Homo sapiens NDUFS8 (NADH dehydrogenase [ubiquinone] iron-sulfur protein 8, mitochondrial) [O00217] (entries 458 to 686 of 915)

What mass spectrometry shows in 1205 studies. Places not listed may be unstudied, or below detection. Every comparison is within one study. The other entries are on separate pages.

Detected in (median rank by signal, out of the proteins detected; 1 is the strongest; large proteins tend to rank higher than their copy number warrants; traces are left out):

- A549 cells (Homo sapiens with Severe acute respiratory syndrome coronavirus 2); no. 2000 of 4500 (3 studies, 1800 to 2100)
- DLD-1 cells; no. 2000 of 4600 (7 studies, 1600 to 3800)
- differentiated neurons; no. 1700 of 3200 (1 study)
- MDA-MB-468 cells; no. 2200 of 5400 (4 studies, 1600 to 3200)
- colon submucosa/wall; no. 1700 of 3000 (1 study)
- A431/CCKBR cells; no. 1800 of 3500 (1 study)
- hepatic stellate cells; no. 2400 of 6400 (1 study)
- KYSE-270 cells; no. 2800 of 8300 (1 study)
- SQ20B cells; no. 1700 of 3200 (1 study)
- iPSC-derived macrophages; no. 2000 of 4500 (4 studies, 940 to 2700)
- meningioma; no. 1400 of 2100 (1 study)
- stem cell-derived cerebral organoids; no. 2300 of 5600 (1 study)
- CD34+ bone marrow cells; no. 2000 of 4100 (1 study)
- ES-2 cells; no. 2100 of 4800 (1 study)
- SCaBER cells; no. 2300 of 5400 (1 study)
- U2OS cells; no. 2400 of 5900 (16 studies, middle half 1700 to 2700)
- endothelial cells; no. 2000 of 4300 (1 study)
- urothelial tumor cells; no. 1900 of 3700 (1 study)
- cortical plate; no. 1600 of 2600 (1 study)
- medulloblastoma; no. 2700 of 7700 (2 studies, 1700 to 3800)
- 1321N1 cells; no. 3200 of 11000 (1 study)
- CHLA-266 cells; no. 1600 of 2700 (1 study)
- NIH:OVCAR-3 cells; no. 2200 of 4900 (1 study)
- SK-N-BE(2) cells (Homo sapiens with Human alphaherpesvirus 3); no. 2300 of 5600 (1 study)
- SF188 cells; no. 1600 of 2800 (1 study)
- H9 embryonic stem cells; no. 2100 of 4600 (1 study)
- alveolar type 2 epithelial cells; no. 1600 of 2600 (1 study)
- mesenchymal stem cells; no. 2200 of 4800 (4 studies, 650 to 3600)
- GP2d cells; no. 2500 of 6200 (1 study)
- MUTZ-3 cells; no. 2000 of 4200 (1 study)
- SK-N-SH cells (Homo sapiens with West Nile virus); no. 1800 of 3200 (1 study)
- iPS cells; no. 2100 of 4300 (3 studies, 2100 to 2900)
- iPSC-derived neuronal cells; no. 2700 of 7600 (1 study)
- RCC4 cells; no. 2500 of 6300 (1 study)
- QH cells; no. 1900 of 3500 (1 study)
- pancreatic cancer cells; no. 2500 of 6300 (3 studies, 2300 to 2800)
- trophoblast stem cells; no. 2300 of 5200 (2 studies, 2200 to 2400)
- SUIT-2 cells; no. 1400 of 2100 (1 study)
- KARPAS-45 cells; no. 1800 of 3400 (1 study)
- mature monocyte-derived dendritic cells; no. 2000 of 3800 (1 study)
- OCI-AML3 cells; no. 2100 of 4300 (3 studies, 1700 to 2500)
- urothelial tumoroids; no. 2000 of 3800 (1 study)
- H4 neuroglioma cells; no. 1900 of 3500 (1 study)
- Kasumi-1 cells; no. 2300 of 5200 (2 studies, 1900 to 2700)
- T47D cells; no. 2100 of 4300 (6 studies, 1500 to 2800)
- lymphoblastoid cells; no. 1900 of 3600 (2 studies, 1800 to 2100)
- foreskin fibroblasts; no. 1700 of 3000 (3 studies, 1400 to 4000)
- ARPE-19 cells; no. 2600 of 6600 (2 studies, 2400 to 2800)
- N/TERT keratinocytes; no. 2200 of 4700 (1 study)
- metastatic pancreatic ductal adenocarcinoma tumor; no. 2700 of 7000 (1 study)
- KG-1 cells; no. 2500 of 6000 (1 study)
- thyroid gland; no. 2100 of 4100 (2 studies, 1500 to 2600)
- H1975 cells; no. 1800 of 3000 (1 study)
- intracellular in epithelial cells (Pseudomonas aeruginosa with Homo sapiens); no. 2100 of 4200 (1 study)
- coronary artery smooth muscle cells; no. 1900 of 3600 (2 studies, 1900 to 2000)
- HSB-2 cells; no. 1900 of 3300 (1 study)
- thyroid; no. 1500 of 2200 (1 study)
- BT-20 cells; no. 2500 of 6000 (2 studies, 1200 to 3900)
- C-28/I2 cells; no. 2000 of 3800 (1 study)
- skin; no. 1900 of 3400 (7 studies, 500 to 2200)
- blood neutrophils; no. 2100 of 4200 (6 studies, 1500 to 3300)
- peripheral blood leukocytes; no. 2100 of 4100 (1 study)
- hTERT RPE-1 cells; no. 2900 of 7800 (2 studies, 1600 to 4200)
- NCH82 cells; no. 1700 of 2600 (1 study)
- bone marrow mesenchymal progenitor cells; no. 1900 of 3500 (1 study)
- mature monocyte-derived dendritic cells (Homo sapiens with human herpesvirus 2); no. 2000 of 3800 (1 study)
- HFF-1 cells (Homo sapiens with Human betaherpesvirus 5); no. 2400 of 5100 (1 study)
- tumor; no. 2600 of 6200 (1 study)
- ventricular zone; no. 1700 of 2600 (1 study)
- limbal epithelial stem cells; no. 2100 of 4100 (1 study)
- iPSC-derived astrocytes; no. 2800 of 6800 (4 studies, 1300 to 3900)
- MCF7 and T47D cells; no. 2900 of 7400 (1 study)
- NALM-6 cells; no. 3000 of 8100 (1 study)
- LNCaP AI cells; no. 2700 of 6700 (1 study)
- cancer cell lines; no. 2800 of 6900 (2 studies, 2300 to 3300)
- adipose tissue mast cells; no. 1800 of 3000 (1 study)
- monocyte-derived mature dendritic cells (Homo sapiens with Human alphaherpesvirus 2); no. 2100 of 3900 (1 study)
- IGROV1 cells; no. 2400 of 5200 (1 study)
- HaCaT cells (Homo sapiens with Human alphaherpesvirus 1); no. 2600 of 5800 (1 study)
- PLB-985 cells; no. 2600 of 5900 (1 study)
- RC-K8 cells; no. 3000 of 7800 (1 study)
- glioma stem cells; no. 3100 of 8500 (2 studies, 3000 to 3200)
- monocyte-derived mature dendritic cells; no. 2100 of 3900 (1 study)
- SK-N-SH cells (Homo sapiens with Japanese encephalitis virus); no. 1900 of 3200 (1 study)
- KBM-7 cells; no. 2900 of 7500 (1 study)
- A549-ACE2 cells (Homo sapiens with Severe acute respiratory syndrome coronavirus 2); no. 2600 of 5700 (3 studies, 2200 to 3300)
- EOL-1 cells; no. 2600 of 5900 (1 study)
- THP-1 cells (Homo sapiens with Mycobacterium marinum); no. 1900 of 3100 (1 study)
- 1BR3-hTERT cells; no. 2900 of 7400 (1 study)
- neuroepithelial stem cells; no. 1900 of 3200 (1 study)
- thymus; no. 1900 of 3100 (1 study)
- honeycomb cyst airway; no. 2000 of 3500 (1 study)
- KCNR cells; no. 3200 of 8700 (1 study)
- brainstem organoids; no. 1900 of 3000 (1 study)
- glioblastoma tumor; no. 1900 of 3100 (1 study)
- HT-1080 cells; no. 2400 of 5000 (5 studies, 1900 to 3200)
- GAMG cells; no. 2900 of 7000 (2 studies, 1100 to 4600)
- U251 cells; no. 2500 of 5400 (3 studies, 1800 to 2700)
- THP-1 macrophages; no. 2600 of 5500 (7 studies, 1100 to 3100)
- tumor pericytes; no. 2600 of 5600 (1 study)
- PNT1A cells; no. 2500 of 5300 (1 study)
- sonicate fluid; no. 1800 of 2700 (1 study)
- CaOV3 cells; no. 2500 of 5000 (1 study)
- RT-112 cells; no. 1800 of 2600 (2 studies, 1700 to 1800)
- THP-1 cells (Homo sapiens with Semliki Forest virus); no. 2400 of 4900 (1 study)
- A549-ACE2 cells; no. 2600 of 5700 (3 studies, 2100 to 3100)
- A-498 cells; no. 3000 of 7400 (1 study)
- NCI-H1568 cells; no. 2900 of 7200 (1 study)
- OE19 cells; no. 2000 of 3200 (1 study)
- THP-1 cells; no. 2500 of 5100 (13 studies, middle half 1400 to 3000)
- SU.86.86 cells; no. 3100 of 7900 (1 study)
- CCRF-CEM cells; no. 2100 of 3600 (1 study)
- P12-ICHIKAWA cells; no. 2000 of 3300 (1 study)
- internal thoracic artery endothelial cells; no. 1900 of 3000 (1 study)
- A549 cells (Homo sapiens with Simian adenovirus Y25 with Severe acute respiratory syndrome coronavirus 2); no. 2800 of 6400 (1 study)
- frontal lobe; no. 1900 of 3000 (1 study)
- ME-1 cells; no. 2700 of 5800 (1 study)
- UT-7 cells; no. 2700 of 5900 (1 study)
- THP-1 macrophages (Homo sapiens with Vaccinia virus); no. 3000 of 7200 (1 study)
- KM12C cells; no. 2900 of 6800 (1 study)
- LOUCY cells; no. 2200 of 3600 (1 study)
- RPE1 cells; no. 2200 of 3800 (4 studies, 1200 to 3700)
- KGN cells; no. 2400 of 4600 (2 studies, 2400 to 2500)
- HEL92.1.7 cells; no. 2800 of 5800 (1 study)
- SiHa cells (Homo sapiens with Human papillomavirus type 16); no. 2300 of 3900 (1 study)
- U-937 cells; no. 2800 of 6100 (4 studies, 1600 to 3200)
- circulating osteoprogenitor cells; no. 1900 of 2900 (1 study)
- dental pulp stem cells; no. 2400 of 4400 (1 study)
- imBMEP-A cells; no. 2200 of 3500 (1 study)
- RKO cells; no. 3000 of 6500 (6 studies, 2100 to 4800)
- MKL-1 cells (Homo sapiens with Merkel cell polyomavirus); no. 2300 of 3900 (1 study)
- ovarian carcinoma; no. 2400 of 4400 (1 study)
- paraganglioma; no. 2200 of 3500 (1 study)
- AML cells; no. 2800 of 5800 (4 studies, 450 to 4000)
- trophectoderm stem cells; no. 2000 of 3000 (1 study)
- HK-2 cells (Homo sapiens with Severe acute respiratory syndrome coronavirus 2); no. 2400 of 4300 (1 study)
- Caki-1 cells; no. 2200 of 3400 (1 study)
- KG-1a cells; no. 2900 of 6000 (1 study)
- Tig120 fibroblasts; no. 2200 of 3500 (1 study)
- JSQ-3 cells; no. 2100 of 3300 (1 study)
- WaGa cells (Homo sapiens with Merkel cell polyomavirus); no. 2400 of 4200 (1 study)
- HPAF-II cells; no. 2200 of 3400 (2 studies, 1100 to 3300)
- ALL-SIL cells; no. 2200 of 3300 (1 study)
- NCI-H838 cells; no. 2100 of 3100 (1 study)
- MCF7-TR cells; no. 2100 of 3100 (1 study)
- MAST109 cells; no. 3500 of 8700 (1 study)
- Huh7 cells (Homo sapiens with SARS coronavirus); no. 3100 of 6500 (1 study)
- melanoma; no. 3000 of 6100 (2 studies, 2100 to 3900)
- OCI-AML5 cells; no. 2900 of 5900 (1 study)
- U1 cells (Homo sapiens with Human immunodeficiency virus 1); no. 3100 of 6400 (1 study)
- ABC-1 cells; no. 2200 of 3300 (1 study)
- MM6 cells; no. 3000 of 5900 (1 study)
- SUM159PT cells; no. 3100 of 6400 (3 studies, 1800 to 3300)
- TEX cells; no. 3200 of 6800 (1 study)
- AGS cells; no. 2800 of 5300 (3 studies, 1800 to 2900)
- PL-21 cells; no. 3000 of 5700 (1 study)
- ovarian clear cell carcinoma cells; no. 3100 of 6100 (1 study)
- fibroblasts (Homo sapiens with Human betaherpesvirus 5); no. 3200 of 6900 (1 study)
- RS4;11 cells; no. 3000 of 5800 (1 study)
- HFF cells infected with parasites (Toxoplasma gondii with Homo sapiens); no. 2500 of 4000 (1 study)
- Flp-In T-REx 293 cells; no. 3600 of 8300 (1 study)
- HFFF2 cells; no. 3200 of 6700 (1 study)
- SD-1 cells; no. 3000 of 5700 (1 study)
- Hep3B2.1-7 cells; no. 3200 of 6600 (1 study)
- MOLT-4 cells; no. 3000 of 5600 (2 studies, 2600 to 3300)
- TT cells; no. 3600 of 8100 (1 study)
- pleura; no. 3000 of 5500 (1 study)
- SeAx cells; no. 2400 of 3500 (1 study)
- pancreatic stellate cells; no. 2600 of 4200 (1 study)
- macrophages; no. 2500 of 3900 (1 study)
- NB4 cells; no. 2800 of 4900 (2 studies, 2700 to 3000)
- bone marrow mesenchymal stem cells; no. 3000 of 5500 (2 studies, 2200 to 3900)
- Ishikawa cells; no. 3000 of 5400 (2 studies, 1300 to 4700)
- HPAC cells; no. 3200 of 6100 (1 study)
- pancreatic stroma; no. 3000 of 5300 (1 study)
- HPNE cells; no. 2900 of 4900 (1 study)
- JeKo-1 cells; no. 3100 of 5500 (1 study)
- HFFF-TERT fibroblasts; no. 3400 of 6900 (2 studies)
- HFFF-TERT fibroblasts (Homo sapiens with human cytomegalovirus); no. 3500 of 7300 (1 study)
- Mast97 cells; no. 3800 of 8700 (1 study)
- lentoid bodies; no. 3800 of 8700 (1 study)
- fibroblasts (Homo sapiens with Murine respirovirus); no. 3500 of 7300 (1 study)
- iPSC-derived midbrain progenitor cells; no. 3400 of 6700 (1 study)
- LGG275 astrocytoma cells; no. 3000 of 5300 (1 study)
- lung microvascular endothelial cells; no. 2800 of 4600 (1 study)
- cultured breast cell line; no. 3500 of 6900 (1 study)
- SNU-423 cells; no. 3400 of 6600 (1 study)
- OECM-1 cells; no. 3400 of 6700 (1 study)
- mesangial cells; no. 3500 of 6800 (1 study)
- bone marrow stromal stem cells; no. 2500 of 3700 (1 study)
- kidney tubules; no. 3000 of 5000 (1 study)
- HFFF-TERT fibroblasts (Homo sapiens with Vaccinia virus); no. 3500 of 6900 (2 studies)
- medulloblastoma tumor; no. 3800 of 8300 (1 study)
- KM12SM cells; no. 3400 of 6700 (1 study)
- LS174T cells; no. 3300 of 6000 (1 study)
- SKM-1 cells; no. 3300 of 6000 (1 study)
- Mono-Mac-6 cells; no. 3300 of 6000 (1 study)
- naive pluripotent stem cells; no. 2800 of 4300 (1 study)
- ERα-CALUX cells; no. 3000 of 4700 (1 study)
- HFFF2 cells (Homo sapiens with Human betaherpesvirus 5); no. 3600 of 6800 (1 study)
- GSC456 glioblastoma stem cells; no. 3600 of 7000 (1 study)
- MEL202 R625G-DEG cells; no. 4000 of 7900 (1 study)
- Capan-2 cells; no. 3100 of 4900 (1 study)
- A673 cells; no. 3500 of 5900 (2 studies, 2900 to 4100)
- brain organoids (Homo sapiens with Oropouche virus); no. 3300 of 5200 (1 study)
- SKOV3-IP1 cells; no. 3700 of 6300 (1 study)
- thoracic aorta; no. 3800 of 6800 (1 study)
- KURAMOCHI cells; no. 3300 of 5100 (1 study)
- giant cell tumor of bone cells; no. 3900 of 7000 (1 study)
- embryoid bodies; no. 4000 of 7200 (1 study)
- AsPC-1 cells; no. 3800 of 6700 (1 study)
- LPS141 cells; no. 3900 of 6600 (1 study)
- fibroblasts (Homo sapiens with human cytomegalovirus); no. 3900 of 6600 (1 study)
- HCCLM3 cells; no. 3700 of 5800 (1 study)
- synovial membrane; no. 4000 of 7000 (1 study)
- placenta barrier model; no. 4100 of 7000 (1 study)
- osteoblasts; no. 4100 of 7100 (1 study)
- cervical squamous cell carcinoma cells; no. 3900 of 6300 (1 study)
- osteosarcoma cells; no. 4200 of 7100 (1 study)
- trophectoderm-like cells; no. 4700 of 8600 (1 study)
- LM2 cells; no. 4300 of 7400 (1 study)
- ML-2 cells; no. 3900 of 5800 (1 study)
- testis; no. 3900 of 5700 (1 study)
- SEM cells; no. 4900 of 8100 (1 study)
- lymphoma cell lines; no. 5200 of 9100 (1 study)
- COR-L24 cells; no. 5200 of 8500 (1 study)
- D283 Med cells; no. 5600 of 9600 (1 study)

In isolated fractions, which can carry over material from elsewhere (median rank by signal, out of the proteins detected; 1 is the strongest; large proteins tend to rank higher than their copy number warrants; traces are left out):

- substantia nigra, synaptosomes; no. 110 of 1100 (1 study)
- U2OS cells, mitochondrial membranes; no. 240 of 3600 (1 study)